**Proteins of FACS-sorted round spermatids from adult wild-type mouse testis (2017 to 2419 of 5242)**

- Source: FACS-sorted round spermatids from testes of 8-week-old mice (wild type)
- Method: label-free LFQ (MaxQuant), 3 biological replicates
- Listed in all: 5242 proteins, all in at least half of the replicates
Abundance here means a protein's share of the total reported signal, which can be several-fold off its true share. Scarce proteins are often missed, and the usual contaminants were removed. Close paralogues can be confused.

rank	gene	name	share (ppm)	seen_in
2017	Ttc27	Tetratricopeptide repeat protein 27	90	3/3
2018	Snapin	SNARE-associated protein Snapin	90	3/3
2019	Hspb1	Heat shock protein beta-1	90	3/3
2020	Tex12	Testis-expressed protein 12	90	3/3
2021	Chmp2b	Charged multivesicular body protein 2b	90	2/3
2022	Fth1	Ferritin heavy chain	89	3/3
2023	Bspry	B box and SPRY domain-containing protein	89	3/3
2024	Gsta1	Glutathione S-transferase A1	89	3/3
2025	Ndufs7	NADH dehydrogenase [ubiquinone] iron-sulfur protein 7, mitochondrial	89	3/3
2026	Os9	Protein OS-9	89	3/3
2027	Oxsr1	Serine/threonine-protein kinase OSR1	89	3/3
2028	Arpc4	Actin-related protein 2/3 complex subunit 4	89	3/3
2029	Crbn	Protein cereblon	89	3/3
2030	Tes	Testin	89	3/3
2031	Sepsecs	O-phosphoseryl-tRNA(Sec) selenium transferase	89	3/3
2032	Fkbp6	Inactive peptidyl-prolyl cis-trans isomerase FKBP6	89	3/3
2033	Ppp1r14b	Protein phosphatase 1 regulatory subunit 14B	89	3/3
2034	Tsg101	Tumor susceptibility gene 101 protein	89	3/3
2035	Abhd12	Lysophosphatidylserine lipase ABHD12	89	3/3
2036	Fam136a	Protein FAM136A	89	3/3
2037	Nfu1	NFU1 iron-sulfur cluster scaffold homolog, mitochondrial	89	3/3
2038	Papola	Poly(A) polymerase alpha	89	3/3
2039	Clpx	ATP-dependent clpX-like chaperone, mitochondrial	89	3/3
2040	Ythdc2	3'-5' RNA helicase YTHDC2	89	3/3
2041	Ubr3	E3 ubiquitin-protein ligase UBR3	88	3/3
2042	Zranb2	Zinc finger Ran-binding domain-containing protein 2	88	3/3
2043	Ranbp2	E3 SUMO-protein ligase RanBP2	88	3/3
2044	Suox	Sulfite oxidase, mitochondrial	88	3/3
2045	Prpf3	U4/U6 small nuclear ribonucleoprotein Prp3	88	3/3
2046	Katnal1	Katanin p60 ATPase-containing subunit A-like 1	88	3/3
2047	Rsrc2	Arginine/serine-rich coiled-coil protein 2	88	3/3
2048	Cdk5rap3	CDK5 regulatory subunit-associated protein 3	88	3/3
2049	Tdp1	Tyrosyl-DNA phosphodiesterase 1	88	3/3
2050	Ufl1	E3 UFM1-protein ligase 1	88	3/3
2051	R3hcc1	R3H and coiled-coil domain-containing protein 1	88	3/3
2052	Ubxn6	UBX domain-containing protein 6	88	3/3
2053	Asl	Argininosuccinate lyase	88	3/3
2054	Snrpb2	U2 small nuclear ribonucleoprotein B''	87	3/3
2055	Ttc5	Tetratricopeptide repeat protein 5	87	3/3
2056	Trim27	Zinc finger protein RFP	87	3/3
2057	Rsl1d1	Ribosomal L1 domain-containing protein 1	87	3/3
2058	Dnaaf6	Dynein axonemal assembly factor 6	87	3/3
2059	Tmx3	Protein disulfide-isomerase TMX3	87	3/3
2060	Armc3	Armadillo repeat-containing protein 3	87	3/3
2061	Ggnbp2	Gametogenetin-binding protein 2	87	3/3
2062	Tekt1	Tektin-1	87	3/3
2063	Eif2a	Eukaryotic translation initiation factor 2A	87	3/3
2064	Ubr4	E3 ubiquitin-protein ligase UBR4	87	3/3
2065	Rbbp9	Serine hydrolase RBBP9	87	3/3
2066	Mybbp1a	Myb-binding protein 1A	87	3/3
2067	Sdhaf4	Succinate dehydrogenase assembly factor 4, mitochondrial	87	3/3
2068	Pctp	Phosphatidylcholine transfer protein	86	3/3
2069	Dync2li1	Cytoplasmic dynein 2 light intermediate chain 1	86	3/3
2070	Vkorc1l1	Vitamin K epoxide reductase complex subunit 1-like protein 1	86	3/3
2071	Faah	Fatty-acid amide hydrolase 1	86	3/3
2072	Cnot10	CCR4-NOT transcription complex subunit 10	86	3/3
2073	Golga1	Golgin subfamily A member 1	86	3/3
2074	Mrto4	mRNA turnover protein 4 homolog	86	3/3
2075	Pcyt1a/Pcyt1b	Choline-phosphate cytidylyltransferase A	86	3/3
2076	Osbpl9	Oxysterol-binding protein-related protein 9	86	3/3
2077	Trappc1	Trafficking protein particle complex subunit 1	86	3/3
2078	Pih1d1	PIH1 domain-containing protein 1	86	3/3
2079	Atp6v1e1	V-type proton ATPase subunit E 1	86	3/3
2080	Guk1	Guanylate kinase	86	3/3
2081	Cenpq	Centromere protein Q	86	3/3
2082	Thumpd3	tRNA (guanine(6)-N(2))-methyltransferase THUMP3	86	3/3
2083	Nek1	Serine/threonine-protein kinase Nek1	85	3/3
2084	Tpgs1	Tubulin polyglutamylase complex subunit 1	85	3/3
2085	Pkig	cAMP-dependent protein kinase inhibitor gamma	85	3/3
2086	Ptdss2	Phosphatidylserine synthase 2	85	3/3
2087	Odad4	Outer dynein arm-docking complex subunit 4	85	3/3
2088	Polb	DNA polymerase beta	85	3/3
2089	Ppm1a	Protein phosphatase 1A	85	3/3
2090	Tpr	Nucleoprotein TPR	85	3/3
2091	Chd5	Chromodomain-helicase-DNA-binding protein 5	85	3/3
2092	Dpysl2	Dihydropyrimidinase-related protein 2	85	3/3
2093	Rfc4	Replication factor C subunit 4	85	3/3
2094	Tbc1d21	TBC1 domain family member 21	85	3/3
2095	Abcf1	ATP-binding cassette sub-family F member 1	85	3/3
2096	Ncln	BOS complex subunit NCLN	85	3/3
2097	Wdr33	pre-mRNA 3' end processing protein WDR33	85	3/3
2098	Dync1li1	Cytoplasmic dynein 1 light intermediate chain 1	85	3/3
2099	Ddx21	Nucleolar RNA helicase 2	85	3/3
2100	Prss46	Serine protease 46	85	3/3
2101	Sppl2c	Signal peptide peptidase-like 2C	85	3/3
2102	Vta1	Vacuolar protein sorting-associated protein VTA1 homolog	84	3/3
2103	Pdk3	[Pyruvate dehydrogenase (acetyl-transferring)] kinase isozyme 3, mitochondrial	84	3/3
2104	Ndufb8	NADH dehydrogenase [ubiquinone] 1 beta subcomplex subunit 8, mitochondrial	84	3/3
2105	Ift27	Intraflagellar transport protein 27 homolog	84	3/3
2106	Gng12	Guanine nucleotide-binding protein G(I)/G(S)/G(O) subunit gamma-12	84	3/3
2107	Fen1	Flap endonuclease 1	84	3/3
2108	Ppig	Peptidyl-prolyl cis-trans isomerase G	84	3/3
2109	Smg6	Telomerase-binding protein EST1A	84	3/3
2110	Rab3gap2	Rab3 GTPase-activating protein non-catalytic subunit	84	3/3
2111	Rangap1	Ran GTPase-activating protein 1	84	3/3
2112	Tfam	Transcription factor A, mitochondrial	84	3/3
2113	Gpat2	Glycerol-3-phosphate acyltransferase 2, mitochondrial	84	3/3
2114	Hgs	Hepatocyte growth factor-regulated tyrosine kinase substrate	84	3/3
2115	Spats2	Spermatogenesis-associated serine-rich protein 2	84	3/3
2116	Rbm42	RNA-binding protein 42	83	3/3
2117	H1-7	Testis-specific H1 histone	83	3/3
2118	Rbm44	RNA-binding protein 44	83	3/3
2119	Exosc5	Exosome complex component RRP46	83	3/3
2120	Cpne1	Copine-1	83	3/3
2121	Snd1	Staphylococcal nuclease domain-containing protein 1	83	3/3
2122	Osbpl10	Oxysterol-binding protein-related protein 10	83	3/3
2123	Actl9	Actin-like protein 9	83	3/3
2124	Zan	Zonadhesin	83	3/3
2125	Ndufs5	NADH dehydrogenase [ubiquinone] iron-sulfur protein 5	83	3/3
2126	Nubp1	Cytosolic Fe-S cluster assembly factor NUBP1	83	3/3
2127	Cep43	Centrosomal protein 43	83	3/3
2128	Pex16	Peroxisomal membrane protein PEX16	83	3/3
2129	Cul1	Cullin-1	83	3/3
2130	Ate1	Arginyl-tRNA--protein transferase 1	83	3/3
2131	Sar1a	Small COPII coat GTPase SAR1A	83	3/3
2132	Naa30	N-alpha-acetyltransferase 30	83	3/3
2133	Hook1	Protein Hook homolog 1	83	3/3
2134	Wapl	Wings apart-like protein homolog	83	3/3
2135	Trmt10a	tRNA methyltransferase 10 homolog A	83	3/3
2136	Eif2b4	Translation initiation factor eIF2B subunit delta	83	3/3
2137	Pgm3	Phosphoacetylglucosamine mutase	83	3/3
2138	Mtdh	Protein LYRIC	83	3/3
2139	Fam118a	Protein FAM118A	83	3/3
2140	Tfcp2	Alpha-globin transcription factor CP2	82	3/3
2141	Slc16a1	Monocarboxylate transporter 1	82	3/3
2142	Catsperg2	Cation channel sperm-associated auxiliary subunit gamma 2	82	3/3
2143	Zfr	Zinc finger RNA-binding protein	82	3/3
2144	Msh2	DNA mismatch repair protein Msh2	82	3/3
2145	Necap2	Adaptin ear-binding coat-associated protein 2	82	3/3
2146	Fhod1	FH1/FH2 domain-containing protein 1	82	3/3
2147	Txnl4a	Thioredoxin-like protein 4A	82	3/3
2148	Rmdn3	Regulator of microtubule dynamics protein 3	82	3/3
2149	Prpf31	U4/U6 small nuclear ribonucleoprotein Prp31	82	3/3
2150	Usp34	Ubiquitin carboxyl-terminal hydrolase 34	82	3/3
2151	Aifm1	Apoptosis-inducing factor 1, mitochondrial	82	3/3
2152	Mecr	Enoyl-[acyl-carrier-protein] reductase, mitochondrial	82	3/3
2153	Ascc3	Activating signal cointegrator 1 complex subunit 3	82	3/3
2154	LRWD1	Leucine-rich repeat and WD repeat-containing protein 1	82	3/3
2155	Rai14	Ankycorbin	82	3/3
2156	Xpot	Exportin-T	82	3/3
2157	Parg	Poly(ADP-ribose) glycohydrolase	81	3/3
2158	Pgam5	Serine/threonine-protein phosphatase PGAM5, mitochondrial	81	3/3
2159	Rab3gap1	Rab3 GTPase-activating protein catalytic subunit	81	3/3
2160	H2al1a	Histone H2A-like 1	81	3/3
2161	Ift70a2	Intraflagellar transport protein 70A2	81	3/3
2162	Ntmt1	N-terminal Xaa-Pro-Lys N-methyltransferase 1	81	3/3
2163	Pdcd2l	Programmed cell death protein 2-like	81	3/3
2164	Map7	Ensconsin	81	3/3
2165	Q80WR5	UPF0688 protein C1orf174 homolog	81	3/3
2166	Haghl	Hydroxyacylglutathione hydrolase-like protein	81	3/3
2167	Igf2bp3	Insulin-like growth factor 2 mRNA-binding protein 3	81	3/3
2168	Dync2i2	Cytoplasmic dynein 2 intermediate chain 2	81	3/3
2169	Atl3	Atlastin-3	81	3/3
2170	Spag9	C-Jun-amino-terminal kinase-interacting protein 4	81	3/3
2171	Pnkp	Bifunctional polynucleotide phosphatase/kinase	81	3/3
2172	Etfdh	Electron transfer flavoprotein-ubiquinone oxidoreductase, mitochondrial	81	3/3
2173	Dis3	Exosome complex exonuclease RRP44	81	3/3
2174	Nit1	Deaminated glutathione amidase	81	3/3
2175	H2-D1/H2-L	H-2 class I histocompatibility antigen, D-B alpha chain	81	3/3
2176	Rbm33	RNA-binding protein 33	81	3/3
2177	Hibch	3-hydroxyisobutyryl-CoA hydrolase, mitochondrial	81	3/3
2178	Hdhd2	Haloacid dehalogenase-like hydrolase domain-containing protein 2	80	3/3
2179	Arhgdib	Rho GDP-dissociation inhibitor 2	80	3/3
2180	Bpnt2	Golgi-resident adenosine 3',5'-bisphosphate 3'-phosphatase	80	3/3
2181	Flad1	FAD synthase	80	3/3
2182	Stag3	Cohesin subunit SA-3	80	3/3
2183	Fyttd1	UAP56-interacting factor	80	3/3
2184	Clmn	Calmin	80	3/3
2185	Dpm1	Dolichol-phosphate mannosyltransferase subunit 1	80	3/3
2186	Setd3	Actin-histidine N-methyltransferase	80	3/3
2187	Rnh1	Ribonuclease inhibitor	80	3/3
2188	Golga4	Golgin subfamily A member 4	80	3/3
2189	Mrfap1	MORF4 family-associated protein 1	80	3/3
2190	Kdm1a	Lysine-specific histone demethylase 1A	80	3/3
2191	Fhip2a	FHF complex subunit HOOK interacting protein 2A	79	3/3
2192	Vps26c	Vacuolar protein sorting-associated protein 26C	79	3/3
2193	Dnai1	Dynein axonemal intermediate chain 1	79	3/3
2194	Vrk1	Serine/threonine-protein kinase VRK1	79	3/3
2195	Sec16a	Protein transport protein Sec16A	79	3/3
2196	Kif5b	Kinesin-1 heavy chain	79	3/3
2197	Stk36	Serine/threonine-protein kinase 36	79	3/3
2198	Raly	RNA-binding protein Raly	79	3/3
2199	Stk25	Serine/threonine-protein kinase 25	79	3/3
2200	Nudt9	ADP-ribose pyrophosphatase, mitochondrial	79	3/3
2201	Dmac2l	ATP synthase subunit s, mitochondrial	79	3/3
2202	Hspa12a	Heat shock 70 kDa protein 12A	79	3/3
2203	Toe1	Target of EGR1 protein 1	79	3/3
2204	Dusp13b	Dual specificity protein phosphatase 13B	79	3/3
2205	Ep400	E1A-binding protein p400	79	3/3
2206	Ccdc136	Coiled-coil domain-containing protein 136	79	3/3
2207	Dnajb6	DnaJ homolog subfamily B member 6	79	3/3
2208	Smchd1	Structural maintenance of chromosomes flexible hinge domain-containing protein 1	79	3/3
2209	Pigs	GPI-anchor transamidase component PIGS	78	3/3
2210	Amn1	Protein AMN1 homolog	78	3/3
2211	Gga1	ADP-ribosylation factor-binding protein GGA1	78	3/3
2212	Clp1	Polyribonucleotide 5'-hydroxyl-kinase Clp1	78	3/3
2213	Atl2	Atlastin-2	78	3/3
2214	Zmynd15	Zinc finger MYND domain-containing protein 15	78	3/3
2215	Nubp2	Cytosolic Fe-S cluster assembly factor NUBP2	78	3/3
2216	Ift74	Intraflagellar transport protein 74 homolog	78	3/3
2217	Mcmbp	Mini-chromosome maintenance complex-binding protein	78	3/3
2218	Lsm6	U6 snRNA-associated Sm-like protein LSm6	77	3/3
2219	Cstf2	Cleavage stimulation factor subunit 2	77	3/3
2220	Ggn	Gametogenetin	77	3/3
2221	Catspere/Catspere2	Cation channel sperm-associated auxiliary subunit epsilon	77	3/3
2222	Spam1	Hyaluronidase PH-20	77	3/3
2223	Mtnap1	Mitochondrial nucleoid-associated protein 1	77	3/3
2224	Kat7	Histone acetyltransferase KAT7	77	3/3
2225	Q8BPC6	Probable isocitrate dehydrogenase [NAD] gamma 2, mitochondrial	77	3/3
2226	Cog7	Conserved oligomeric Golgi complex subunit 7	77	3/3
2227	Cep41	Centrosomal protein of 41 kDa	77	3/3
2228	Man2b2	Epididymis-specific alpha-mannosidase	77	3/3
2229	Nme5	Nucleoside diphosphate kinase homolog 5	77	3/3
2230	Peli2	E3 ubiquitin-protein ligase pellino homolog 2	77	3/3
2231	Ift70a1	Intraflagellar transport protein 70A1	77	3/3
2232	Smc2	Structural maintenance of chromosomes protein 2	77	3/3
2233	Usp48	Ubiquitin carboxyl-terminal hydrolase 48	76	3/3
2234	Dnaaf10	Dynein axonemal assembly factor 10	76	3/3
2235	Dnaaf9	Dynein axonemal assembly factor 9	76	3/3
2236	Ube2f	NEDD8-conjugating enzyme UBE2F	76	3/3
2237	Cog1	Conserved oligomeric Golgi complex subunit 1	76	3/3
2238	Smndc1	Survival of motor neuron-related-splicing factor 30	76	3/3
2239	Oplah	5-oxoprolinase	76	3/3
2240	Iws1	Protein IWS1 homolog	76	3/3
2241	Selenos	Selenoprotein S	76	3/3
2242	Yipf5	Protein YIPF5	76	3/3
2243	Htra2	Serine protease HTRA2, mitochondrial	76	3/3
2244	Donson	Protein downstream neighbor of Son	76	3/3
2245	Ndufv3	NADH dehydrogenase [ubiquinone] flavoprotein 3, mitochondrial	76	2/3
2246	Traf3ip1	TRAF3-interacting protein 1	76	3/3
2247	Ergic2	Endoplasmic reticulum-Golgi intermediate compartment protein 2	76	3/3
2248	Dnai2	Dynein axonemal intermediate chain 2	76	3/3
2249	Atr	Serine/threonine-protein kinase ATR	75	3/3
2250	Tcea1	Transcription elongation factor A protein 1	75	3/3
2251	Gtf2a1l	TFIIA-alpha and beta-like factor	75	3/3
2252	Nudcd1	NudC domain-containing protein 1	75	3/3
2253	Hmgb3	High mobility group protein B3	75	3/3
2254	Arpc1b	Actin-related protein 2/3 complex subunit 1B	75	3/3
2255	Efcab6	EF-hand calcium-binding domain-containing protein 6	75	3/3
2256	Cluap1	Clusterin-associated protein 1	75	3/3
2257	Zmpste24	CAAX prenyl protease 1 homolog	75	3/3
2258	Senp8	Sentrin-specific protease 8	75	3/3
2259	Lsm3	U6 snRNA-associated Sm-like protein LSm3	75	3/3
2260	Cisd2	CDGSH iron-sulfur domain-containing protein 2	75	3/3
2261	Prepl	Prolyl endopeptidase-like	75	3/3
2262	Anxa11	Annexin A11	75	3/3
2263	Chd4	Chromodomain-helicase-DNA-binding protein 4	75	3/3
2264	Calcoco1	Calcium-binding and coiled-coil domain-containing protein 1	74	3/3
2265	Spata24	Spermatogenesis-associated protein 24	74	3/3
2266	Ubl7	Ubiquitin-like protein 7	74	3/3
2267	Apool	MICOS complex subunit Mic27	74	3/3
2268	Kif2c	Kinesin-like protein KIF2C	74	3/3
2269	Edf1	Endothelial differentiation-related factor 1	74	3/3
2270	Mtr	Methionine synthase	74	3/3
2271	Nelfcd	Negative elongation factor D	74	3/3
2272	Iqank1	IQ motif and ankyrin repeat domain-containing protein 1	74	3/3
2273	Ddx10	Probable ATP-dependent RNA helicase DDX10	74	3/3
2274	Epn2	Epsin-2	74	3/3
2275	Cpsf3	Cleavage and polyadenylation specificity factor subunit 3	74	3/3
2276	Kntc1	Kinetochore-associated protein 1	74	3/3
2277	Med28	Mediator of RNA polymerase II transcription subunit 28	74	3/3
2278	Emc3	ER membrane protein complex subunit 3	74	3/3
2279	Nudt4	Diphosphoinositol polyphosphate phosphohydrolase 2	74	3/3
2280	Synj2bp	Synaptojanin-2-binding protein	74	3/3
2281	Sugp1	SURP and G-patch domain-containing protein 1	73	3/3
2282	Pus10	tRNA pseudouridine synthase Pus10	73	3/3
2283	Nup35	Nucleoporin NUP35	73	3/3
2284	Cyb5a	Cytochrome b5	73	3/3
2285	Dnajc9	DnaJ homolog subfamily C member 9	73	3/3
2286	Usp24	Ubiquitin carboxyl-terminal hydrolase 24	73	3/3
2287	Sufu	Suppressor of fused homolog	73	3/3
2288	Dnm3	Dynamin-3	73	3/3
2289	Cnot7	CCR4-NOT transcription complex subunit 7	73	3/3
2290	Map1lc3a	Microtubule-associated protein 1 light chain 3 alpha	73	3/3
2291	Hemgn	Hemogen	73	3/3
2292	Rnmt	mRNA cap guanine-N(7) methyltransferase	73	3/3
2293	Arfrp1	ADP-ribosylation factor-related protein 1	73	3/3
2294	Rangrf	Ran guanine nucleotide release factor	73	3/3
2295	Ptpn1	Tyrosine-protein phosphatase non-receptor type 1	73	3/3
2296	Pank4	4'-phosphopantetheine phosphatase	73	3/3
2297	Lyrm9	LYR motif-containing protein 9	73	3/3
2298	Adam18	Disintegrin and metalloproteinase domain-containing protein 18	73	3/3
2299	Fmr1	Fragile X messenger ribonucleoprotein 1	73	3/3
2300	Gart	Trifunctional purine biosynthetic protein adenosine-3	72	3/3
2301	Polr2i	DNA-directed RNA polymerase II subunit RPB9	72	3/3
2302	Osbpl8	Oxysterol-binding protein-related protein 8	72	3/3
2303	Acyp2	Acylphosphatase-2	72	3/3
2304	Stub1	E3 ubiquitin-protein ligase CHIP	72	3/3
2305	Mnat1	CDK-activating kinase assembly factor MAT1	72	3/3
2306	Add1	Alpha-adducin	72	3/3
2307	Msh6	DNA mismatch repair protein Msh6	72	3/3
2308	Frg1	Protein FRG1	72	3/3
2309	Abhd16a	Phosphatidylserine lipase ABHD16A	72	3/3
2310	Elp1	Elongator complex protein 1	72	3/3
2311	Fam169a	Soluble lamin-associated protein of 75 kDa	72	3/3
2312	Dydc1	DPY30 domain-containing protein 1	72	3/3
2313	Rnf220	E3 ubiquitin-protein ligase Rnf220	72	3/3
2314	Smc4	Structural maintenance of chromosomes protein 4	72	3/3
2315	Clu	Clusterin	72	3/3
2316	Smg9	Nonsense-mediated mRNA decay factor SMG9	72	3/3
2317	Rbm26	RNA-binding protein 26	72	3/3
2318	Lamtor5	Ragulator complex protein LAMTOR5	72	3/3
2319	Vma22	Vacuolar ATPase assembly protein VMA22	71	3/3
2320	Adad2	Adenosine deaminase domain-containing protein 2	71	3/3
2321	Txndc17	Thioredoxin domain-containing protein 17	71	3/3
2322	Sirt1	NAD-dependent protein deacetylase sirtuin-1	71	3/3
2323	Atp1a1	Sodium/potassium-transporting ATPase subunit alpha-1	71	3/3
2324	Uqcc2	Ubiquinol-cytochrome c reductase complex assembly factor 2	71	3/3
2325	Ppp2r2a	Serine/threonine-protein phosphatase 2A 55 kDa regulatory subunit B alpha isoform	71	3/3
2326	Morc3	MORC family CW-type zinc finger protein 3	71	3/3
2327	Gpr108	Protein GPR108	71	3/3
2328	Celf1	CUGBP Elav-like family member 1	71	3/3
2329	Rnf121	E3 ubiquitin ligase Rnf121	71	3/3
2330	Dpysl5	Dihydropyrimidinase-related protein 5	71	3/3
2331	Ist1	IST1 homolog	71	3/3
2332	Tmem30a	Cell cycle control protein 50A	71	3/3
2333	Pih1d2	PIH1 domain-containing protein 2	71	3/3
2334	Rif1	Telomere-associated protein RIF1	71	3/3
2335	Fam241a	Uncharacterized protein FAM241A	71	3/3
2336	Dohh	Deoxyhypusine hydroxylase	71	3/3
2337	Golga2	Golgin subfamily A member 2	71	3/3
2338	Gar1	H/ACA ribonucleoprotein complex subunit 1	71	3/3
2339	Glg1	Golgi apparatus protein 1	70	3/3
2340	Pdia5	Protein disulfide-isomerase A5	70	3/3
2341	Hadh	Hydroxyacyl-coenzyme A dehydrogenase, mitochondrial	70	3/3
2342	Zc3h15	Zinc finger CCCH domain-containing protein 15	70	3/3
2343	Rabggta	Geranylgeranyl transferase type-2 subunit alpha	70	3/3
2344	Cab39l	Calcium-binding protein 39-like	70	3/3
2345	Idh3g	Isocitrate dehydrogenase [NAD] subunit gamma 1, mitochondrial	70	3/3
2346	Hsd17b12	Very-long-chain 3-oxoacyl-CoA reductase	70	3/3
2347	Exoc1	Exocyst complex component 1	70	3/3
2348	Psat1	Phosphoserine aminotransferase	70	3/3
2349	Ube2q1	Ubiquitin-conjugating enzyme E2 Q1	70	3/3
2350	Nop56	Nucleolar protein 56	70	3/3
2351	Smarce1	SWI/SNF-related matrix-associated actin-dependent regulator of chromatin subfamily E member 1	70	3/3
2352	Gnai3	Guanine nucleotide-binding protein G(i) subunit alpha-3	70	3/3
2353	Entpd6	Ectonucleoside triphosphate diphosphohydrolase 6	70	3/3
2354	Capns1	Calpain small subunit 1	70	3/3
2355	Efl1	Elongation factor-like GTPase 1	70	3/3
2356	Zmat2	Zinc finger matrin-type protein 2	70	3/3
2357	Ccdc54	Coiled-coil domain-containing protein 54	69	3/3
2358	Ube2o	(E3-independent) E2 ubiquitin-conjugating enzyme UBE2O	69	3/3
2359	Tst	Thiosulfate sulfurtransferase	69	3/3
2360	Ttc21a	Tetratricopeptide repeat protein 21A	69	3/3
2361	Slc2a8	Solute carrier family 2, facilitated glucose transporter member 8	69	3/3
2362	Wdr48	WD repeat-containing protein 48	69	3/3
2363	Wdr53	WD repeat-containing protein 53	69	3/3
2364	Ccdc91	Coiled-coil domain-containing protein 91	69	3/3
2365	Klc2	Kinesin light chain 2	69	3/3
2366	Fdps	Farnesyl pyrophosphate synthase	69	3/3
2367	Naa25	N-alpha-acetyltransferase 25, NatB auxiliary subunit	69	3/3
2368	Fscb	Fibrous sheath CABYR-binding protein	69	3/3
2369	Fam170a	Protein FAM170A	69	3/3
2370	Cpt1b	Carnitine O-palmitoyltransferase 1, muscle isoform	69	3/3
2371	Pym1	Partner of Y14 and mago	69	3/3
2372	Txndc9	Thioredoxin domain-containing protein 9	69	3/3
2373	Fhl1	Four and a half LIM domains protein 1	69	3/3
2374	Cul4a	Cullin-4A	69	3/3
2375	Sec62	Translocation protein SEC62	69	3/3
2376	Eri3	ERI1 exoribonuclease 3	69	3/3
2377	Trappc11	Trafficking protein particle complex subunit 11	69	3/3
2378	Tln1	Talin-1	69	3/3
2379	Taf6	Transcription initiation factor TFIID subunit 6	69	3/3
2380	Glipr1l2	GLIPR1-like protein 2	69	3/3
2381	Cdk11b	Cyclin-dependent kinase 11B	68	3/3
2382	Iqcd	Dynein regulatory complex protein 10	68	3/3
2383	Gtf2e2	General transcription factor IIE subunit 2	68	3/3
2384	Apmap	Adipocyte plasma membrane-associated protein	68	3/3
2385	Nop9	Nucleolar protein 9	68	3/3
2386	Ap2a2	AP-2 complex subunit alpha-2	68	3/3
2387	Rpl7	Large ribosomal subunit protein uL30	68	3/3
2388	Mob4	MOB-like protein phocein	68	3/3
2389	Ubr5	E3 ubiquitin-protein ligase UBR5	68	3/3
2390	Cst8	Cystatin-8	68	3/3
2391	Anxa7	Annexin A7	68	3/3
2392	Smarca2	SWI/SNF-related matrix-associated actin-dependent regulator of chromatin subfamily A member 2	68	3/3
2393	Nherf1	Na(+)/H(+) exchange regulatory cofactor NHE-RF1	68	3/3
2394	Bub1b	Mitotic checkpoint serine/threonine-protein kinase BUB1 beta	68	3/3
2395	Znrf4	E3 ubiquitin-protein ligase ZNRF4	68	3/3
2396	Cfap206	Cilia- and flagella-associated protein 206	68	3/3
2397	Acad9	Complex I assembly factor ACAD9, mitochondrial	67	3/3
2398	Vps13c	Intermembrane lipid transfer protein VPS13C	67	3/3
2399	Ccdc134	Coiled-coil domain-containing protein 134	67	3/3
2400	Sun3	SUN domain-containing protein 3	67	3/3
2401	Sec63	Translocation protein SEC63 homolog	67	3/3
2402	Ckb	Creatine kinase B-type	67	3/3
2403	Mib1	E3 ubiquitin-protein ligase MIB1	67	3/3
2404	Ccin	Calicin	67	3/3
2405	Fsip2	Fibrous sheath-interacting protein 2	67	3/3
2406	Znf428	Zinc finger protein 428	67	3/3
2407	Simc1	SUMO-interacting motif-containing protein 1	67	3/3
2408	Pfdn1	Prefoldin subunit 1	67	3/3
2409	Lxn	Latexin	67	3/3
2410	Uba5	Ubiquitin-like modifier-activating enzyme 5	67	3/3
2411	Adgb	Androglobin	67	3/3
2412	Eny2	Transcription and mRNA export factor ENY2	67	3/3
2413	Lamp2	Lysosome-associated membrane glycoprotein 2	67	3/3
2414	Nub1	NEDD8 ultimate buster 1	67	3/3
2415	Selenot	Thioredoxin reductase-like selenoprotein T	67	3/3
2416	Rps6ka1	Ribosomal protein S6 kinase alpha-1	67	3/3
2417	Arhgef7	Rho guanine nucleotide exchange factor 7	66	3/3
2418	Znf830	Zinc finger protein 830	66	3/3
2419	Ift46	Intraflagellar transport protein 46 homolog	66	3/3